Title: Oasl1 (2'-5'-oligoadenylate synthase-like protein 1), Mus musculus

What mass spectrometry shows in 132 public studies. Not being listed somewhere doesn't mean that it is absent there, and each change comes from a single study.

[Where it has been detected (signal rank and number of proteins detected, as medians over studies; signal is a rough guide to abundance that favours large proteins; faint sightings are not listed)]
  J774A.1 cells (Mus musculus with Mycobacterium smegmatis): #110 of 430 (1 study)
  J774A.1 cells: #150 of 430 (1 study)
  BV-2 cells: #1100 of 6100 (4 studies, 950 to 3400)
  bone marrow-derived macrophages: #1200 of 6200 (7 studies, 1000 to 3700)
  pericytes: #1100 of 5000 (1 study)
  MutuDC cells: #1300 of 6400 (1 study)
  spinal cord macrophages: #1600 of 8400 (1 study)
  fetal liver HSPCs: #1100 of 3800 (1 study)
  blood myeloid cells: #1500 of 6000 (1 study)
  pancreatic cancer cells: #1800 of 7100 (1 study)
  gastric epithelial cells: #1400 of 4400 (1 study)
  liver sinusoidal endothelial cells: #1800 of 6500 (1 study)
  jejunum: #2000 of 7600 (2 studies, 1200 to 2800)
  RAW264.7 cells: #1800 of 5100 (4 studies, 450 to 2500)
  MIN6 cells: #2500 of 8300 (1 study)
  intestinal epithelial cells: #2500 of 7300 (1 study)
  hepatocytes: #2600 of 7100 (2 studies, 1600 to 3600)
  ileum: #2500 of 6100 (1 study)
  lung neutrophils: #2100 of 4200 (1 study)
  fibroblasts: #2400 of 4800 (1 study)
  primary hepatocytes: #2400 of 4900 (2 studies, 1800 to 3000)
  RAW264.7 cells (Mus musculus with Streptococcus suis): #1900 of 2800 (1 study)
  Paneth cells (Mus musculus with Salmonella enterica): #2400 of 4600 (1 study)
  Paneth cells: #2400 of 4600 (1 study)
  CD8+ T cells: #2900 of 6500 (3 studies, 2200 to 4300)
  immortalized bone marrow-derived macrophages: #2600 of 4400 (1 study)
  liver: #3000 of 5900 (34 studies, middle half 2600 to 3400)
  marginal zone B cells: #2900 of 4900 (1 study)
  splenic marginal zone B cells: #2900 of 4900 (1 study)
  colon: #3900 of 8800 (3 studies, 2500 to 4900)
  preosteoclasts: #3100 of 5600 (1 study)
  naive CD4+ T cells: #2800 of 4500 (1 study)
  intestine: #3300 of 6200 (2 studies, 2600 to 3900)
  cultured microglia: #3500 of 7000 (1 study)
  stomach: #3700 of 8000 (2 studies, 1700 to 5800)
  immortalized macrophages: #3000 of 4900 (1 study)
  proximal colon: #3300 of 5900 (1 study)
  Hepa 1-6 cells: #2900 of 4500 (1 study)
  splenic red pulp macrophages: #3500 of 6400 (1 study)
  small intestine: #3500 of 6000 (2 studies, 3000 to 4000)
  liver-recruited macrophages: #3100 of 4600 (1 study)
  hepatoma cells: #4300 of 8600 (1 study)
  iKras PDAC cells: #3300 of 5100 (1 study)
  distal colon: #3700 of 6000 (1 study)
  spleen B cells: #3700 of 5900 (2 studies, 3400 to 3900)
  small intestine epithelium: #3400 of 4900 (1 study)
  MEF cells: #3500 of 5100 (1 study)
  B cells: #4200 of 6800 (2 studies, 3400 to 5100)
  colon epithelial cells: #4500 of 7300 (2 studies)
  lung: #4400 of 6300 (1 study)
  large intestine: #5000 of 7300 (1 study)
  embryonic fibroblasts: #5200 of 7700 (1 study)
  spleen: #5700 of 8600 (3 studies, 5100 to 5900)
  visceral adipose tissue: #5900 of 8700 (1 study)
  dorsal root ganglion: #6000 of 8800 (2 studies, 5300 to 6600)

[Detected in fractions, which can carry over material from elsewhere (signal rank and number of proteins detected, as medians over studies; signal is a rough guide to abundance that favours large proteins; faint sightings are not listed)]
  bone marrow, cytoplasm: #1200 of 8000 (1 study)
  MH-S cells, extracellular vesicles: #1100 of 4300 (1 study)

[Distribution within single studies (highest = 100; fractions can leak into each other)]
  BV-2 cells 100, cultured microglia 87
  small intestine 100, large intestine 29, liver 26, stomach 25, down to bone marrow 16
  fractions of 4T1 cells: large extracellular vesicles 100, small extracellular vesicles 52, 2800 g pellet 33, blebbisomes 18

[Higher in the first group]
  primary B cells from mouse lymph nodes, activated in culture; LPS + IL-4 stimulation vs naive: 11-fold (n=3)
  CD19+ B cells sorted from lymph nodes of adult C57BL/6 mice; LPS and IL-4 (24 h) vs naive: 6.9-fold (n=3)
  splenic CD23+ B cells from mice, purified and stimulated in vitro; TLR9 ligand added vs none, in Rock1 knockout B cells stimulated with anti-IgM and anti-CD40: 1.4-fold (n=4)
  cytoplasmic fraction of bone marrow cells from INR leukemic mice co-cultured with bone marrow endothelial cells; Compound 27 Elovl1 inhibitor (5 days) vs vehicle: 1.6-fold (n=3)
  membrane fraction of bone marrow cells from INR leukemic mice co-cultured with bone marrow endothelial cells; Compound 27 Elovl1 inhibitor (7 days) vs vehicle: 2.3-fold (n=3)
  bone marrow-derived macrophages from mice; LPS (24 h) vs untreated, wild type: 3.5-fold (n=3)
  bone marrow-derived macrophages from mice; LPS (48 h) vs untreated, wild type: 2.3-fold (n=3)
  bone marrow-derived macrophages of C57BL/6 mice differentiated in culture with CSF1; LPS vs untreated: 14-fold (n=3)
  bone marrow-derived macrophages differentiated in vitro with M-CSF from C57BL/6J mice; LPS (10 ng/ml, 24 h) vs untreated: 6.6-fold (n=4)
  bone marrow-derived macrophages from C57BL/6 mice differentiated in culture with M-CSF; PGN4.9 nanoadjuvant vs no nanoadjuvant, in IL-4-polarised macrophages: 2.3-fold (n=3)
  bone marrow-derived macrophages from PTP1B-floxed (wild-type) mice infected with Candida albicans; myeloid PTP1B knockout vs wild type, both infected with Candida albicans for 8 h: 2.1-fold (n=4)
  EpCAM+ colonic epithelial cells sorted from distal colon of C57BL/6 mice; C. rodentium-attached vs non-attached cells, wild-type infection at 6 dpi: 1.6-fold (n=3)
  EpCAM+ colonic epithelial cells sorted from distal colon of C57BL/6 mice; C. rodentium-attached vs non-attached cells, CRM12 infection at 6 dpi: 1.5-fold (n=3)
  distal colon of mice; treated vs untreated: 1.6-fold (n=8)
  immortalized mouse embryonic fibroblasts; Clpp knockout vs control, both with non-targeting siRNA: quantified only in CLPP KO (n=3)
  immortalized mouse embryonic fibroblasts; Clpp knockout plus Lonp1 knockdown vs control: quantified only in CLPP KO + LONP1 KD (n=3)
  mouse EPP2 pancreatic cancer cells with doxycycline-induced Cas9; Elp3 knockout vs control, both with 50 nM rapamycin: 1.8-fold (n=5)
  primary hepatocytes isolated from mouse liver, cultured; Lrrc58 siRNA B vs scramble siRNA: 1.4-fold (n=5)
  immortalized adult-derived mouse microglial (IMG) cells; LPS (24 h) vs untreated, in wild type cells: 28-fold (n=3)
  immortalized adult-derived mouse microglial (IMG) cells; LPS (24 h) vs untreated, in Kdm5b knockout cells: 23-fold (n=3)
  immortalised bone marrow-derived macrophages (iBMDM) from mice, control sgRNA; LPS (6 h) vs untreated: 2-fold (n=4)
  immortalised bone marrow-derived macrophages (iBMDM) from mice, control sgRNA; LPS (12 h) vs untreated: 2.5-fold (n=4)
  immortalized bone-marrow-derived macrophages from mice; Pam3CSK4 (100 ng/mL, 6 h) vs untreated: 2.5-fold (n=3)
  immortalized bone-marrow-derived macrophages from mice; extracellular Kdo2-lipid A (1 ng/mL, 24 h) vs untreated: 3.5-fold (n=3)
  immortalized bone-marrow-derived macrophages from mice; transfected Kdo2-lipid A (1 ng/mL, 24 h) vs untreated: 2.6-fold (n=3)
  immortalized bone-marrow-derived macrophages from mice; Pam3CSK4 priming then transfected Kdo2-lipid A vs untreated: 6-fold (n=3)
  immortalized bone-marrow-derived macrophages from mice; Pam3CSK4 priming then transfected lipid IVa vs untreated: 2.4-fold (n=3)
  immortalized mouse macrophages (wild type); LPS (6 h) vs untreated: 5.5-fold (n=3)
  immortalized mouse macrophages (wild type); LPS (24 h) vs untreated: 5.5-fold (n=3)
  immortalized mouse macrophages with CRISPR MARCKS knockout; LPS (6 h) vs untreated, in MARCKS knockout cells: 1.9-fold (n=3)
  immortalized mouse macrophages with CRISPR MARCKS knockout; LPS (24 h) vs untreated, in MARCKS knockout cells: 1.9-fold (n=3)
  J774.2 mouse macrophage cells; Mycobacterium tuberculosis infection (MOI 5, 24 h) vs uninfected: 2.1-fold (n=3)
  kidney of adult male C57BL/6 mice; sepsis-associated acute kidney injury vs sepsis without kidney injury, both 24 h after LPS: 5.9-fold (n=6)
  Lin-negative leukemia stem cells sorted from spleens of leukemic mice; Slc6a6 (TauT) knockout vs wild type: 4-fold (n=5)
  livers of 5-week-old HyD-LIR flox/flox mice; hepatocyte-specific HyD-LIR-Venus expression (Alb-Cre) vs HyD-LIR flox/flox control without Cre: 13-fold
  liver of mice; HPRT1 DsiRNA lipid nanoparticles vs no lipid nanoparticles, wild type: 8.2-fold (n=3)
  liver of mice; HPRT1 DsiRNA lipid nanoparticles vs no lipid nanoparticles, LDLR knockout: 6.1-fold (n=3)
  liver of adult male C57BL/6J mice; high-fat diet vs normal chow diet: 1.8-fold (n=2)
  liver of C57BL/6J mice; 4 weeks vs 1 week of age: 2.8-fold (n=10)
  cytoplasmic fraction of livers from 3-month-old C57BL/6 mice; hepatocyte-specific Atg7 knockout vs control: 30-fold
  cytoplasmic fraction of livers from 3-month-old C57BL/6 mice; hepatocyte Atg7 knockout with p62 S351A vs control: 17-fold
  cytoplasmic fraction of livers from 3-month-old C57BL/6 mice; hepatocyte Atg7 knockout with p62 T352A vs control: 18-fold
  mouse macrophages in culture; Neisseria OMVs (50 µg/mL, 24 h) vs PBS: 13-fold (n=3)
  macrophages differentiated in culture from mouse Hoxb8 progenitors with M-CSF; LPS (100 ng/ml, 24 h) vs untrained: quantified only in LPS (n=4)
  macrophages differentiated in culture from mouse Hoxb8 progenitors with M-CSF; poly(I:C) (10 µg/ml, 24 h) vs untrained: quantified only in poly(I:C) (n=4)
  MutuDC dendritic cell line from mouse; CpG vs mock: 4.1-fold (n=3)
  pancreas of mice; cerulein-induced acute pancreatitis vs sham: 2.3-fold (n=6)
  cultured NG2-positive pericytes from mouse skin; siRNA knockdown vs negative control siRNA: 1.6-fold (n=3)
  primary hepatocytes isolated from liver of adult male C57BL/6NTac mice and 2D-cultured vs liver of adult male C57BL/6NTac mice; 24 h 2D culture of primary hepatocytes vs whole liver: quantified only in Cultured 24 h (n=8)
  mouse RAW264.7 macrophage cell line; IFN-γ and LPS (24 h) vs untreated: 11-fold (n=3, technical repeats)
  phagosomes isolated from RAW264.7 mouse macrophages; IFN-γ activation vs resting: 39-fold (n=3)
  RAW264.7-Dox-Cas9 mouse macrophage cells with Cas9 induced by doxycycline; LPS vs untreated, in ROSA control knockout cells: 2.5-fold (n=3)
  spleen of C57BL/6J mice; 4 weeks vs 1 week of age: 1.8-fold (n=10)

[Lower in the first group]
  primary B cells from mouse lymph nodes; activated vs naive: 3.2-fold (n=3)
  B cells purified from lymph nodes of adult C57BL/6 mice; anti-CD40 (40 h) vs naive: 3.1-fold (n=3)
  B cells purified from lymph nodes of adult C57BL/6 mice; anti-CD40 + IL-4 (40 h) vs naive: 8.3-fold (n=3)
  B cells purified from lymph nodes of adult C57BL/6 mice; anti-IgM (40 h) vs naive: 6.2-fold (n=3)
  B cells purified from lymph nodes of adult C57BL/6 mice; anti-IgM + anti-CD40 (40 h) vs naive: 4.7-fold (n=3); this study has 2 more such comparisons
  bone marrow-derived macrophages differentiated in vitro with M-CSF from C57BL/6J mice; LPS plus dexamethasone vs LPS alone (24 h): 2-fold (n=4)
  CD8+ T cells from wild-type mice; CD3/CD28 stimulation for 48 h vs not stimulated, Foxk1 knockout: 4.2-fold (n=4)
  EpCAM+ colonic epithelial cells sorted from distal colon of C57BL/6 mice; CRM12 C. rodentium-attached cells (6 dpi) vs uninfected: 1.4-fold (n=3)
  medium conditioned for 24 h by gonadal white adipose tissue adipocytes from high-fat-diet-fed mice; medium from Atg7 knockout adipocytes vs medium from wild type adipocytes, both on high-fat diet: 2.6-fold (n=4)
  mouse Hepa1-6 hepatoma cells; 6-AN/Cys@ZIF-8 (24 h) vs untreated: 1.8-fold (n=4)
  immortalized adult-derived mouse microglial (IMG) cells; Kdm5b knockout pool vs wild type, both with LPS for 24 h: 1.8-fold (n=3)
  immortalized bone-marrow-derived macrophages from mice; extracellular lipid IVa vs extracellular Kdo2-lipid A (1 ng/mL, 24 h): 2.5-fold (n=3)
  liver of aged male C57BL/6J mice; deprescribed polypharmacy vs continued polypharmacy: 2.3-fold (n=8)
  liver of mice; liver-specific Lonp1 knockout vs wild type: 2.2-fold (n=3)
  sciatic nerve of 12-week-old male mice; spared nerve injury vs sham surgery, 7 days after: 2.4-fold (n=6)
  splenic B cells from adult C57BL/6J mice; fluvastatin pre-treatment vs none, both LPS + IL-4 in normal medium: 2-fold (n=4)

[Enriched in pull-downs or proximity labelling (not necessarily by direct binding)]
  phagosome lumen proximity-labeling pull-downs from immortalized mouse bone marrow-derived macrophages; HRP-coated E. coli phagosome labeling vs unlabeled E. coli control: quantified only in HRP E. coli (n=3)
  pull-downs from nucleoplasmic fractions of livers of wild-type mice vs pull-downs from pooled nucleoplasmic and nucleolar fractions of livers of wild-type mice; BMAL1 pull-down vs IgG, nucleoplasmic fraction at ZT20: 2.1-fold (n=4)
  co-immunoprecipitations from mouse N2A cells expressing HA-tagged human SFPQ variants or empty vector; wild-type SFPQ pull-down vs empty vector: 4.6-fold (n=4)
  co-immunoprecipitations from mouse N2A cells expressing HA-tagged human SFPQ variants or empty vector; altSFPQ pull-down vs empty vector: 3.9-fold (n=4)
  co-immunoprecipitations from mouse N2A cells expressing HA-tagged human SFPQ variants or empty vector; NLS-truncated SFPQ pull-down vs empty vector: 3.7-fold (n=4)
  co-immunoprecipitations from mouse N2A cells expressing HA-tagged human SFPQ variants or empty vector; wild-type SFPQ pull-down vs empty vector, both under oxidative stress: 2-fold (n=4)
  co-immunoprecipitations from mouse N2A cells expressing HA-tagged human SFPQ variants or empty vector; NLS-truncated SFPQ pull-down vs empty vector, both under oxidative stress: 2.1-fold (n=4)

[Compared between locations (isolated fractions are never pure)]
  Mus musculus; cTECs vs mTECs: 2.4-fold lower (n=3)
  Mus musculus nuclear extract; kidney vs liver, ZT4: quantified only in Liver ZT4 (n=3)
  Mus musculus nuclear extract; kidney vs liver, ZT7: quantified only in Liver ZT7 (n=3)
  Mus musculus nuclear extract; lung vs liver, ZT7: quantified only in Liver ZT7 (n=3)